== Protein content of human UOK257-2 renal carcinoma cells with restored folliculin [1-200 of 2409] ==

UOK257 is a renal tumour cell line from a patient with Birt–Hogg–Dubé syndrome, an inherited condition caused by loss of the tumour suppressor folliculin (FLCN). UOK257-2 is the same line with FLCN restored by a lentiviral construct and kept under blasticidin selection. Folliculin helps control mTORC1 signalling and the phosphorylation and nuclear localization of the transcription factors TFEB and TFE3. This page covers the unenriched whole-cell digest of the rescued cells, measured alongside phosphopeptide enrichments.

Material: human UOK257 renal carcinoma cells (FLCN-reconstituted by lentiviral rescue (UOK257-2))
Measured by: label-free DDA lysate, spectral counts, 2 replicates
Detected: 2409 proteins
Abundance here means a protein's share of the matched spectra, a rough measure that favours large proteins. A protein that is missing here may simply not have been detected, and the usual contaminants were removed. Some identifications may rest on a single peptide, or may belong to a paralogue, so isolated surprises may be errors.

ACTG1 – Actin, cytoplasmic 2 [P63261] — 1.6%
HSP90AB1 – Heat shock protein HSP 90-beta [P08238] — 1.5%
FLNA – Filamin-A [P21333] — 1.5%
MYH9 – Myosin-9 [P35579] — 1.2%
VIM – Vimentin [P08670] — 1%
PLEC – Plectin [Q15149] — 0.94%
AHNAK – Neuroblast differentiation-associated protein AHNAK [Q09666] — 0.8%
TUBB4B – Tubulin beta-4B chain [P68371] — 0.69%
TLN1 – Talin-1 [Q9Y490] — 0.68%
ENO1 – Alpha-enolase [P06733] — 0.65%
EEF1A1P5/EEF1A1 – Putative elongation factor 1-alpha-like 3 [Q5VTE0] — 0.64%
PKM – Pyruvate kinase PKM [P14618] — 0.61%
HSPA8 – Heat shock cognate 71 kDa protein [P11142] — 0.59%
ACTN4 – Alpha-actinin-4 [O43707] — 0.57%
GAPDH – Glyceraldehyde-3-phosphate dehydrogenase [P04406] — 0.53%
CLTC – Clathrin heavy chain 1 [Q00610] — 0.53%
ANXA2/ANXA2P2 – Annexin A2 [P07355] — 0.51%
EEF2 – Elongation factor 2 [P13639] — 0.48%
LMNA – Prelamin-A/C [P02545] — 0.47%
HSPD1 – 60 kDa heat shock protein, mitochondrial [P10809] — 0.46%
AKR1B1 – Aldo-keto reductase family 1 member B1 [P15121] — 0.44%
FLNB – Filamin-B [O75369] — 0.43%
TUBA1B – Tubulin alpha-1B chain [P68363] — 0.42%
ALDOA – Fructose-bisphosphate aldolase A [P04075] — 0.39%
HSP90AA1 – Heat shock protein HSP 90-alpha [P07900] — 0.37%
MAP1B – Microtubule-associated protein 1B [P46821] — 0.34%
MSN – Moesin [P26038] — 0.34%
TAGLN2 – Transgelin-2 [P37802] — 0.34%
AKR1B10 – Aldo-keto reductase family 1 member B10 [O60218] — 0.33%
DYNC1H1 – Cytoplasmic dynein 1 heavy chain 1 [Q14204] — 0.33%
HSPB1 – Heat shock protein beta-1 [P04792] — 0.32%
G6PD – Glucose-6-phosphate 1-dehydrogenase [P11413] — 0.32%
TKT – Transketolase [P29401] — 0.32%
HSPA9 – Stress-70 protein, mitochondrial [P38646] — 0.31%
YWHAZ – 14-3-3 protein zeta/delta [P63104] — 0.31%
VCP – Transitional endoplasmic reticulum ATPase [P55072] — 0.31%
TPM3 – Tropomyosin alpha-3 chain [P06753] — 0.3%
VCL – Vinculin [P18206] — 0.29%
TPI1 – Triosephosphate isomerase [P60174] — 0.29%
FLNC – Filamin-C [Q14315] — 0.28%
AKR1C3 – Aldo-keto reductase family 1 member C3 [P42330] — 0.27%
NCL – Nucleolin [P19338] — 0.27%
PYGB – Glycogen phosphorylase, brain form [P11216] — 0.27%
HSPA5 – Endoplasmic reticulum chaperone BiP [P11021] — 0.25%
PGK1 – Phosphoglycerate kinase 1 [P00558] — 0.25%
HIST2H2BE [592] — 0.25%
HNRNPU – Heterogeneous nuclear ribonucleoprotein U [Q00839] — 0.25%
FN1 – Fibronectin [P02751] — 0.25%
ALDH1A1 – Aldehyde dehydrogenase 1A1 [P00352] — 0.25%
LRPPRC – Leucine-rich PPR motif-containing protein, mitochondrial [P42704] — 0.24%
HSPA4 – Heat shock 70 kDa protein 4 [P34932] — 0.24%
PPIA – Peptidyl-prolyl cis-trans isomerase A [P62937] — 0.23%
NME2 – Nucleoside diphosphate kinase B [P22392] — 0.23%
HNRNPK – Heterogeneous nuclear ribonucleoprotein K [P61978] — 0.23%
FASN – Fatty acid synthase [P49327] — 0.23%
HNRNPA2B1 – Heterogeneous nuclear ribonucleoproteins A2/B1 [P22626] — 0.23%
PRKDC – DNA-dependent protein kinase catalytic subunit [P78527] — 0.23%
CCT3 – T-complex protein 1 subunit gamma [P49368] — 0.23%
UGDH – UDP-glucose 6-dehydrogenase [O60701] — 0.22%
KRT8 – Keratin, type II cytoskeletal 8 [P05787] — 0.22%
SPTBN1 – Spectrin beta chain, non-erythrocytic 1 [Q01082] — 0.22%
NPM1 – Nucleophosmin [P06748] — 0.21%
TCP1 – T-complex protein 1 subunit alpha [P17987] — 0.21%
ATP5B [579] — 0.21%
P4HB – Protein disulfide-isomerase [P07237] — 0.21%
IQGAP1 – Ras GTPase-activating-like protein IQGAP1 [P46940] — 0.21%
ANXA1 – Annexin A1 [P04083] — 0.21%
CCT2 – T-complex protein 1 subunit beta [P78371] — 0.21%
HNRNPA1/HNRNPA1L2 – Heterogeneous nuclear ribonucleoprotein A1 [P09651] — 0.21%
ACLY – ATP-citrate synthase [P53396] — 0.21%
GLS – Glutaminase kidney isoform, mitochondrial [O94925] — 0.2%
HSP90B1 – Endoplasmin [P14625] — 0.2%
PGAM1 – Phosphoglycerate mutase 1 [P18669] — 0.2%
LDHB – L-lactate dehydrogenase B chain [P07195] — 0.2%
PFN1 – Profilin-1 [P07737] — 0.2%
ANXA6 – Annexin A6 [P08133] — 0.2%
IGF2R – Cation-independent mannose-6-phosphate receptor [P11717] — 0.2%
CCT5 – T-complex protein 1 subunit epsilon [P48643] — 0.2%
PABPC1 – Polyadenylate-binding protein 1 [P11940] — 0.2%
HSPA1A/HSPA1B – Heat shock 70 kDa protein 1A [P0DMV8] — 0.2%
PRDX1 – Peroxiredoxin-1 [Q06830] — 0.2%
CCT7 – T-complex protein 1 subunit eta [Q99832] — 0.19%
HNRNPM – Heterogeneous nuclear ribonucleoprotein M [P52272] — 0.19%
SND1 – Staphylococcal nuclease domain-containing protein 1 [Q7KZF4] — 0.19%
CCT6A – T-complex protein 1 subunit zeta [P40227] — 0.19%
EIF4A1 – Eukaryotic initiation factor 4A-I [P60842] — 0.19%
KPNB1 – Importin subunit beta-1 [Q14974] — 0.19%
RPL4 – Large ribosomal subunit protein uL4 [P36578] — 0.19%
CCT4 – T-complex protein 1 subunit delta [P50991] — 0.19%
ANXA5 – Annexin A5 [P08758] — 0.18%
AKAP12 – A-kinase anchor protein 12 [Q02952] — 0.18%
GNB2L1 [1538] — 0.18%
XRCC5 – X-ray repair cross-complementing protein 5 [P13010] — 0.18%
DHX9 – ATP-dependent RNA helicase A [Q08211] — 0.18%
NQO1 – NAD(P)H dehydrogenase [quinone] 1 [P15559] — 0.18%
49 — 0.18%
KRT18 – Keratin, type I cytoskeletal 18 [P05783] — 0.17%
HSPE1 – 10 kDa heat shock protein, mitochondrial [P61604] — 0.17%
CCT8 – T-complex protein 1 subunit theta [P50990] — 0.17%
AARS [1219] — 0.17%
PFKP – ATP-dependent 6-phosphofructokinase, platelet type [Q01813] — 0.17%
FSCN1 – Fascin [Q16658] — 0.17%
CTSD – Cathepsin D [P07339] — 0.17%
SPTAN1 – Spectrin alpha chain, non-erythrocytic 1 [Q13813] — 0.17%
HIST1H4A [1496] — 0.17%
MDH2 – Malate dehydrogenase, mitochondrial [P40926] — 0.17%
ATP5A1 [905] — 0.17%
SYNCRIP – Heterogeneous nuclear ribonucleoprotein Q [O60506] — 0.16%
PDIA3 – Protein disulfide-isomerase A3 [P30101] — 0.16%
ZYX – Zyxin [Q15942] — 0.16%
TXNRD1 – Thioredoxin reductase 1, cytoplasmic [Q16881] — 0.16%
MYL6 – Myosin light polypeptide 6 [P60660] — 0.16%
GDI2 – Rab GDP dissociation inhibitor beta [P50395] — 0.16%
MYOF – Myoferlin [Q9NZM1] — 0.16%
EZR – Ezrin [P15311] — 0.16%
RPL6 – Large ribosomal subunit protein eL6 [Q02878] — 0.15%
LDHA – L-lactate dehydrogenase A chain [P00338] — 0.15%
ACTC1/ACTA2/ACTG2/… – Actin, alpha cardiac muscle 1 [P68032] — 0.15%
ACTN1 – Alpha-actinin-1 [P12814] — 0.15%
23 — 0.15%
PRDX6 – Peroxiredoxin-6 [P30041] — 0.15%
SQSTM1 – Sequestosome-1 [Q13501] — 0.15%
PSAP – Prosaposin [P07602] — 0.15%
VDAC1 – Non-selective voltage-gated ion channel VDAC1 [P21796] — 0.15%
UBA1 – Ubiquitin-like modifier-activating enzyme 1 [P22314] — 0.15%
RPS27A – Ubiquitin-ribosomal protein eS31 fusion protein [P62979] — 0.15%
WDR1 – WD repeat-containing protein 1 [O75083] — 0.15%
EPRS [608] — 0.15%
RPL3 – Large ribosomal subunit protein uL3 [P39023] — 0.15%
EEF1G – Elongation factor 1-gamma [P26641] — 0.15%
CALR – Calreticulin [P27797] — 0.14%
CKAP4 – Cytoskeleton-associated protein 4 [Q07065] — 0.14%
RARS [1343] — 0.14%
YWHAG – 14-3-3 protein gamma [P61981] — 0.14%
PGD – 6-phosphogluconate dehydrogenase, decarboxylating [P52209] — 0.14%
CAP1 – Adenylyl cyclase-associated protein 1 [Q01518] — 0.14%
ITGB1 – Integrin beta-1 [P05556] — 0.14%
EIF3A – Eukaryotic translation initiation factor 3 subunit A [Q14152] — 0.14%
VDAC2 – Non-selective voltage-gated ion channel VDAC2 [P45880] — 0.14%
HIST1H1C [785] — 0.14%
CFL1 – Cofilin-1 [P23528] — 0.14%
CALD1 – Caldesmon [Q05682] — 0.14%
43 — 0.14%
EIF4G1 – Eukaryotic translation initiation factor 4 gamma 1 [Q04637] — 0.13%
676 — 0.13%
HNRNPH1 – Heterogeneous nuclear ribonucleoprotein H [P31943] — 0.13%
LMNB1 – Lamin-B1 [P20700] — 0.13%
3266 — 0.13%
CSE1L – Exportin-2 [P55060] — 0.13%
PDIA4 – Protein disulfide-isomerase A4 [P13667] — 0.13%
DDX5 – Probable ATP-dependent RNA helicase DDX5 [P17844] — 0.13%
HNRNPA3 – Heterogeneous nuclear ribonucleoprotein A3 [P51991] — 0.13%
RPS3A – Small ribosomal subunit protein eS1 [P61247] — 0.13%
H2AFX [778] — 0.13%
TAGLN – Transgelin [Q01995] — 0.13%
STIP1 – Stress-induced-phosphoprotein 1 [P31948] — 0.13%
PA2G4 – Proliferation-associated protein 2G4 [Q9UQ80] — 0.13%
SFPQ – Splicing factor, proline- and glutamine-rich [P23246] — 0.13%
TALDO1 – Transaldolase [P37837] — 0.13%
MATR3 – Matrin-3 [P43243] — 0.13%
RPS4X – Small ribosomal subunit protein eS4, X isoform [P62701] — 0.13%
RPS3 – Small ribosomal subunit protein uS3 [P23396] — 0.13%
PTBP1 – Polypyrimidine tract-binding protein 1 [P26599] — 0.13%
PHB [1032] — 0.13%
SLC3A2 – Amino acid transporter heavy chain SLC3A2 [P08195] — 0.12%
UCHL1 – Ubiquitin carboxyl-terminal hydrolase isozyme L1 [P09936] — 0.12%
HADHA – Trifunctional enzyme subunit alpha, mitochondrial [P40939] — 0.12%
GCN1L1 [2501] — 0.12%
CANX – Calnexin [P27824] — 0.12%
AHCY – Adenosylhomocysteinase [P23526] — 0.12%
LGALS1 – Galectin-1 [P09382] — 0.12%
LASP1 – LIM and SH3 domain protein 1 [Q14847] — 0.12%
RAN – GTP-binding nuclear protein Ran [P62826] — 0.12%
EEF1D – Elongation factor 1-delta [P29692] — 0.12%
TPM4 – Tropomyosin alpha-4 chain [P67936] — 0.12%
TARS [922] — 0.12%
54 — 0.12%
MVP – Major vault protein [Q14764] — 0.12%
ATIC – Bifunctional purine biosynthesis protein ATIC [P31939] — 0.12%
TMSB4X – Thymosin beta-4 [P62328] — 0.11%
SRSF1 – Serine/arginine-rich splicing factor 1 [Q07955] — 0.11%
HNRNPC – Heterogeneous nuclear ribonucleoproteins C1/C2 [P07910] — 0.11%
HSPH1 – Heat shock protein 105 kDa [Q92598] — 0.11%
RPS8 – Small ribosomal subunit protein eS8 [P62241] — 0.11%
GPI – Glucose-6-phosphate isomerase [P06744] — 0.11%
KPNA2 – Importin subunit alpha-1 [P52292] — 0.11%
RPL7A – Large ribosomal subunit protein eL8 [P62424] — 0.11%
CLIC1 – Chloride intracellular channel protein 1 [O00299] — 0.11%
SLC25A6 – ADP/ATP translocase 3 [P12236] — 0.11%
RNH1 – Ribonuclease inhibitor [P13489] — 0.11%
GANAB – Neutral alpha-glucosidase AB [Q14697] — 0.11%
DPYSL2 – Dihydropyrimidinase-related protein 2 [Q16555] — 0.11%
RPL7 – Large ribosomal subunit protein uL30 [P18124] — 0.11%
RRBP1 – Ribosome-binding protein 1 [Q9P2E9] — 0.11%
PDLIM7 – PDZ and LIM domain protein 7 [Q9NR12] — 0.11%
RPS11 – Small ribosomal subunit protein uS17 [P62280] — 0.11%
STAT1 – Signal transducer and activator of transcription 1-alpha/beta [P42224] — 0.11%
PTMA – Prothymosin alpha [P06454] — 0.1%
GSTP1 – Glutathione S-transferase P [P09211] — 0.1%
PSMD2 – 26S proteasome non-ATPase regulatory subunit 2 [Q13200] — 0.1%

Cytoskeletal proteins dominate the top of the list: cytoplasmic actin, filamins A and B, non-muscle myosin-9, plectin, vimentin and talin-1, together with chaperones such as HSP90 and HSC70 and glycolytic enzymes like enolase, pyruvate kinase and GAPDH. Strong vimentin fits the mesenchymal-like character common to renal carcinoma cell lines. The aldo-keto reductases AKR1B1, AKR1B10 and AKR1C3 also rank high, alongside the pentose phosphate enzymes G6PD and transketolase. Values are each protein's share of total spectral counts, not absolute amounts, and the two replicates are duplicate lysates of the same cell line.